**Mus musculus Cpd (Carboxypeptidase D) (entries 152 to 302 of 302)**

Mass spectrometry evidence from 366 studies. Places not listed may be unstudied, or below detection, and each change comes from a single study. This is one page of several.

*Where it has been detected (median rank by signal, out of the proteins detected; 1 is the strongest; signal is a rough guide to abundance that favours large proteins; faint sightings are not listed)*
cerebellum [no. 3700 of 6600 (5 studies, 3600 to 4500)]
cardiac outflow tract [no. 3600 of 6200 (1 study)]
striatum [no. 3700 of 6100 (6 studies, 2200 to 4200)]
microglia [no. 3700 of 6100 (6 studies, 1900 to 4100)]
Hoxb8-derived macrophages [no. 3400 of 5100 (2 studies, 2700 to 4100)]
adipose tissue [no. 3900 of 6500 (1 study)]
visceral adipose tissue [no. 4500 of 8700 (1 study)]
heart left ventricle [no. 3500 of 5000 (1 study)]
MutuDC cells [no. 3900 of 6400 (1 study)]
midbrain [no. 3500 of 5100 (1 study)]
pancreatic cancer organoids [no. 3600 of 5100 (1 study)]
femur [no. 4000 of 6200 (1 study)]
hematopoietic progenitor cells [no. 4100 of 6600 (1 study)]
forearm bone [no. 4000 of 6400 (1 study)]
skin fibroblasts [no. 3700 of 5400 (1 study)]
BV-2 cells [no. 4000 of 6200 (3 studies, 1100 to 4900)]
pluripotent stem cells [no. 4300 of 7000 (1 study)]
mast cells [no. 4200 of 6600 (1 study)]
diaphragm [no. 4100 of 6100 (1 study)]
pelvis [no. 4100 of 6100 (1 study)]
spleen [no. 4300 of 6600 (1 study)]
brown adipose tissue [no. 4200 of 6000 (3 studies, 2800 to 4600)]
skeletal muscle [no. 4700 of 7500 (2 studies, 3800 to 5500)]
bone marrow [no. 4300 of 6200 (1 study)]
CD8+ T cells [no. 4900 of 7700 (3 studies, 2800 to 5200)]
lung fibroblasts [no. 4700 of 7100 (1 study)]
blood progenitor cells [no. 5100 of 8300 (1 study)]
thoracic aorta [no. 5400 of 7900 (1 study)]

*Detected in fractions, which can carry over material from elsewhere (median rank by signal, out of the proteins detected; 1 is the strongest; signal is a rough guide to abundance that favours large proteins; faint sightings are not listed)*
M1 myeloid leukemia cells, cell surface [no. 120 of 800 (1 study)]
placenta, extracellular vesicles [no. 150 of 1200 (1 study)]
COPI vesicles [no. 100 of 560 (1 study)]
embryonic fibroblasts, cell surface [no. 110 of 570 (1 study)]
GT1-7 cells, mitochondria [no. 440 of 3400 (1 study)]
iKras PDAC cells, RNA-bound proteins (OOPS interface) [no. 370 of 2200 (1 study)]
cerebral cortex, cytosol [no. 840 of 8200 (1 study)]
hepatic stellate cells, membranes [no. 590 of 3900 (1 study)]
brain, membranes [no. 620 of 4300 (2 studies, 540 to 710)]
GT1-7 cells, light organelle pellet [no. 570 of 3500 (1 study)]
cerebral cortex, synaptosomes [no. 880 of 8100 (1 study)]
intestine, integral membranes [no. 450 of 1900 (1 study)]
kidney, integral membranes [no. 440 of 1700 (1 study)]
brain, extracellular vesicles [no. 590 of 2900 (2 studies, 560 to 620)]
hippocampus, synaptosomes [no. 1000 of 8100 (1 study)]
lung, extracellular vesicles [no. 600 of 2600 (1 study)]
forebrain, integral membranes [no. 520 of 1900 (1 study)]
adipocytes, extracellular vesicles [no. 500 of 1800 (1 study)]
bone marrow-derived macrophages, phagosomes [no. 580 of 2100 (1 study)]
hippocampus, cytosol [no. 1300 of 7800 (1 study)]
C2C12 cells, cytoplasm [no. 1400 of 6900 (1 study)]
primary myoblasts, cytoplasm [no. 1100 of 3800 (1 study)]
bone marrow, membranes [no. 1800 of 8900 (1 study)]
mesothelial cells, membranes [no. 1600 of 6000 (1 study)]
small intestinal epithelial cells, membranes [no. 1800 of 6400 (1 study)]
cerebral cortex, synaptoneurosomes [no. 2500 of 8600 (1 study)]

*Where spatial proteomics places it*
plasma membrane [kidney, liver]

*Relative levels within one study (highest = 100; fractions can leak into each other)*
podocytes 100, mesangial cells 38, glomerular endothelial cells 31
kidney 100, brain 77, liver 47
cultured microglia 100, BV-2 cells 18, microglia 10
cerebral cortex 100, hippocampus 74, cerebellum 46
stomach 100, large intestine 86, small intestine 36, brain 36, down to heart 17
dorsal root ganglion 100, paw skin 83, dorsal spinal cord 80, sciatic nerve 46
fractions of neural stem cells: nucleus 100, whole 84, cytosol 40
frontal cortex 100, hippocampus 85, olfactory bulb 76, septum 67, down to cerebellum 40
fractions of 4T1 cells: motile vesicles 100, 2800 g pellet 40, blebbisomes 17, large extracellular vesicles 15, down to small extracellular vesicles 9

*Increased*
primary CD4+ T cells from mice transduced with an empty vector; CD3/CD28 activation for 24 h vs non-stimulated, empty vector: 2.9x (n=4)
primary CD4+ T cells from mice transduced with an empty vector; CD3/CD28 activation for 48 h vs non-stimulated, empty vector: 2.1x (n=4)
cerebrospinal fluid of mice; A30P alpha-synuclein transgenic vs wild type, at 18 months of age: 2.5x (n=6)
cerebrospinal fluid of 3-month-old C57BL/6J mice; pexidartinib (PLX3397) microglia depletion vs untreated control: 1.6x (n=9)
mouse embryonic fibroblasts and early iPSC colonies during reprogramming with Yamanaka factors; CYLD-deficient vs wild-type, day 3 of reprogramming: 1.6x (n=3)
mouse embryonic stem cell-derived gastruloids; 72 h vs 0 h: 1.5x (n=3)
mouse embryonic stem cell-derived gastruloids; 96 h vs 0 h: 1.6x (n=3)
mouse embryonic stem cell-derived gastruloids; 120 h vs 0 h: 1.8x (n=3)
neutrophils differentiated from mouse Hoxb8 cells for 4 days vs mouse Hoxb8 cell-derived progenitors, before differentiation; day 4 neutrophils vs day 0 progenitors, control cells: 3.2x (n=3)
immortalized adult-derived mouse microglial (IMG) cells; LPS (24 h) vs untreated, in wild type cells: 1.7x (n=3)
immortalized adult-derived mouse microglial (IMG) cells; LPS (24 h) vs untreated, in Kdm5b knockout cells: 1.7x (n=3)
immortalised bone marrow-derived macrophages (iBMDM) from mice, control sgRNA; LPS (6 h) vs untreated: 2x (n=4)
immortalised bone marrow-derived macrophages (iBMDM) from mice, control sgRNA; LPS (12 h) vs untreated: 2.5x (n=4)
immortalized bone-marrow-derived macrophages from mice; Pam3CSK4 priming then transfected Kdo2-lipid A vs untreated: 28x (n=3)
immortalized mouse macrophages (wild type); LPS (6 h) vs untreated: 3x (n=3)
immortalized mouse macrophages (wild type); LPS (24 h) vs untreated: 2.6x (n=3)
immortalized mouse macrophages with CRISPR MARCKS knockout; LPS (6 h) vs untreated, in MARCKS knockout cells: 2.9x (n=3)
immortalized mouse macrophages with CRISPR MARCKS knockout; LPS (24 h) vs untreated, in MARCKS knockout cells: 2.8x (n=3)
cultured mouse keratinocytes co-cultured with dermal fibroblasts; Foxn1 overexpression vs GFP control, both in hypoxia: 1.8x
liver of male C57BL/6 mice; CCl4 vs olive oil control: 1.3x (n=3)
livers of adult female mice after 24 h fasting; hepatocyte Tsc1 knockout with RagA GTP vs wild type: 1.3x (n=4)
liver of female Lal-/- (lysosomal acid lipase-deficient) mice; lanifibranor (30 mg/kg, 21 days) vs vehicle: 1.5x (n=4)
cytoplasmic fraction of livers from 3-month-old C57BL/6 mice; p62 T352A knock-in vs p62 wild type, both with hepatocyte Atg7 knockout: 3.2x
quiescent primary lung fibroblasts from mice, grown to confluence in culture; 32 °C vs 37 °C, both in 350 mOsm/l medium: 2.2x (n=2)
cultured primary mouse mast cells; IgE and IL-33 vs untreated: 1.6x (n=4)
mouse embryonic fibroblast (MEF) cells; osmotic stress (sucrose 450 mosm/L, 24 h) vs control medium, both mock transfected: 3.8x (n=5)
mouse embryonic fibroblast (MEF) cells; osmotic stress (sucrose 450 mosm/L, 24 h) vs control medium, both Bpgm knockdown: 4.4x (n=5)
oocyte-like cells (mini-oocytes) induced in culture from mouse embryonic stem cells vs fully grown oocytes collected from ovaries of mice; 4F mini-oocytes (day 21) vs in vivo fully grown oocytes: 4.4x (n=3)
oocyte-like cells (mini-oocytes) induced in culture from mouse embryonic stem cells vs fully grown oocytes collected from ovaries of mice; 8F mini-oocytes (day 21) vs in vivo fully grown oocytes: 2.4x (n=3)
MutuDC dendritic cell line from mouse; bafilomycin A1 vs mock: 3.1x (n=3)
neocortex lysate of CD-1 mice; E15.5 vs E14: 2x (n=3)
neural stem cells differentiated in culture from mouse embryonic stem cells with a degron-tagged Mettl9; dTAGV-1 (48 h) vs DMSO: 1.5x (n=5)
oocytes isolated from mouse ovaries; postnatal day 5 vs day 2: 1.5x (n=6)
serum-free conditioned medium of mouse RAW264.7 macrophage cells; DMXAA (4 h) vs DMSO: 4x (n=3)
mouse RAW264.7 macrophage cell line; IFN-γ and LPS (24 h) vs untreated: 10x (n=3, technical repeats)
RAW264.7-Dox-Cas9 mouse macrophage cells with Cas9 induced by doxycycline; LPS vs untreated, in ROSA control knockout cells: 2.9x (n=3)
back skin of adult mice; imiquimod with vehicle gel vs vehicle gel only: 1.7x (n=6)
tear fluid of C57BL/6 mice; female vs male, in aged mice: 2x (n=9)
in vitro-expanded IL-17-producing γδ T cells from mouse lymph nodes; IL-1β and IL-23 (psoriatic) vs IL-7 alone (homeostatic): 1.6x (n=12)

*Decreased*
secreted proteins in concentrated culture supernatant of mouse 9091 pancreatic cancer cells; trametinib plus nintedanib (7 days) vs untreated: quantified only in 9091 control (n=3)
FACS-sorted blood progenitor cells from mice; GATA-2 -77 enhancer mutant vs wild type: 1.8x (n=3)
brain of C57BL/6J mice; 4 weeks vs 1 week of age: 1.9x (n=9)
CD8 T cells sorted from lymph nodes of P14 TCR-transgenic mice after in vitro peptide stimulation; PD184352 (2 uM) vs no inhibitor, both GP33-stimulated for 24 h: 3x (n=3)
cultured mouse cells with mutant ZNG1 vs cultured mouse cells with wild-type ZNG1; ZNG1 mutant vs wild type, both with Beng50: 1.5x (n=4)
mouse embryonic fibroblasts and early iPSC colonies during reprogramming with Yamanaka factors; day 3 vs day 0 of reprogramming, CYLD-deficient: 1.5x (n=3)
mouse EPP2 pancreatic cancer cells with doxycycline-induced Cas9; 50 nM rapamycin (40 h) vs DMSO in Ctu1 knockout cells: 1.6x (n=5)
mouse EPP2 pancreatic cancer cells with doxycycline-induced Cas9; 50 nM rapamycin (40 h) vs DMSO in Elp3 knockout cells: 1.6x (n=5)
medium conditioned for 24 h by gonadal white adipose tissue adipocytes from high-fat-diet-fed mice; medium from Atg7 knockout adipocytes vs medium from wild type adipocytes, both on high-fat diet: 1.7x (n=4)
kidney of C57BL/6J mice; 4 weeks vs 1 week of age: 1.9x (n=10)
whole lenses of postnatal day 1 C57BL/6J mice vs whole lenses of embryonic day 15.5 C57BL/6J mice; postnatal day 1 vs embryonic day 15.5, wild type: 1.3x (n=3)
liver of male C57BL/6 mice; NPLC0393 vs no NPLC0393, both with CCl4: 1.3x (n=3)
liver of C57BL/6J mice; 4 weeks vs 1 week of age: 2.4x (n=10)
liver of adult male CD2F1 mice; C26 tumour-bearing cachexia vs PBS control, both vehicle-treated: 2.1x (n=4)
quiescent primary lung fibroblasts from mice, grown to confluence in culture; 450 mOsm/l medium vs 350 mOsm/l control, both at 37 °C: 1.3x (n=2)
mouse macrophages in culture; Neisseria OMVs (50 µg/mL, 24 h) vs PBS: 1.6x (n=3)
macrophages differentiated in culture from mouse Hoxb8 progenitors with M-CSF; poly(I:C) (10 µg/ml, 24 h) vs untrained: 2x (n=4)
oocytes isolated from mouse ovaries; postnatal day 15 vs day 10: 2x (n=6)
conditioned medium of cultured pancreatic cancer cells derived from KPCP mouse tumors; BB94 vs DMSO: 2.4x (n=3)
primary hepatocytes isolated from liver of adult male C57BL/6NTac mice and 2D-cultured vs liver of adult male C57BL/6NTac mice; 24 h 2D culture of primary hepatocytes vs whole liver: 1.7x (n=8)
sciatic nerve of C57BL/6J mice; 14-week-old vs 4-week-old females: 1.9x (n=3)
spleen of C57BL/6J mice; 4 weeks vs 1 week of age: 2.6x (n=10)

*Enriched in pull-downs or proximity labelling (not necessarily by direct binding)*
streptavidin pull-downs of V5-FZD4-BioID from mouse bEnd.3 brain endothelial cells vs streptavidin pull-downs of GFP-BioID from mouse bEnd.3 brain endothelial cells; FZD4-BioID pull-down vs GFP-BioID pull-down: quantified only in FZD4 bait (n=2)
BioID streptavidin pull-downs from cultured mouse cortical neurons; TGOLN BioID pull-down vs luciferase BioID control: 2.3x (n=3)
acyl-biotin exchange pull-downs from immortalized mouse bone marrow-derived macrophages; hydroxylamine-treated vs no-hydroxylamine control, untreated cells: 7.3x (n=3)
acyl-biotin exchange pull-downs from immortalized mouse bone marrow-derived macrophages; hydroxylamine-treated vs no-hydroxylamine control, LPS-stimulated cells: 7.9x (n=3)
lysosome immunoprecipitates from liver of adult mice; LysoTag (L+) lysosome IP vs control (L-) IP: 38x (n=3)

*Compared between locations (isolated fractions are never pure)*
extracellular vesicles from mouse 4T1 breast cancer cells; MoVes vs small EVs: 13x higher (n=3)
extracellular vesicles from mouse 4T1 breast cancer cells; MoVes vs large EVs: 5.7x higher (n=3)
Mus musculus; brain capillary fraction vs whole brain lysate: 1.8x higher (n=4)
Mus musculus; cerebellum vs frontal cortex: 2.5x lower (n=8)
Mus musculus; distal vs proximal colon epithelium: 2x lower (n=4)
FACS-sorted cells from mouse embryonic stem cell-derived gastruloids; BFP-positive vs reporter-negative cells: 2.7x lower (n=3)
laser-capture microdissected regions of mouse small intestine; crypt region (Paneth cell-enriched) vs villi: 2.7x higher (n=3)
Mus musculus; villi vs crypts, both pair-fed: 1.6x lower (n=7)
Mus musculus; kidney vs brain: 1.4x lower (n=2)
Mus musculus; liver vs brain: 1.6x lower (n=2)
Mus musculus; liver vs brain: 1.7x lower (n=2)
mouse neural stem cells; nucleus vs cytosol: 2.1x higher (n=4)
Mus musculus; podocytes vs endothelial cells: 2.8x higher (n=5)

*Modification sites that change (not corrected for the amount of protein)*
S1352 phosphorylation (O89001): cultured hippocampal neurons from mouse embryos (DIV21); high KCl (56 mM, 5 min) vs low KCl (5.6 mM, 5 min): 1.8x higher (n=4)
S53 O-GalNAc glycosylation (O89001): submandibular gland of six-month-old female mice; Galnt3 knockout vs wild type: 10x lower (n=2)
T113 O-GalNAc glycosylation (O89001): submandibular gland of six-month-old female mice; Galnt3 knockout vs wild type: 2.1x lower (n=2)
T113 O-GalNAc glycosylation (O89001): submandibular gland of six-month-old male mice; Galnt3 knockout vs wild type: 4.9x lower (n=2)
T1365 and/or T1367 phosphorylation (O89001): mouse Ba/F3 pro-B cells expressing JAK2; JAK2 V617F vs wild-type JAK2, both untreated: 2.3x higher (n=4)
T225 O-GalNAc glycosylation (O89001): submandibular gland of six-month-old female mice; Galnt3 knockout vs wild type: 1.3x higher (n=2)
T488 O-GalNAc glycosylation (O89001): submandibular gland of six-month-old female mice; Galnt3 knockout vs wild type: 2.3x lower (n=2)
Y1341 phosphotyrosine (O89001): mouse NMuMG mammary epithelial cells stably expressing the indicated construct; Fgfr2 lacking exon 18 vs full-length Fgfr2: 1.6x lower (n=3)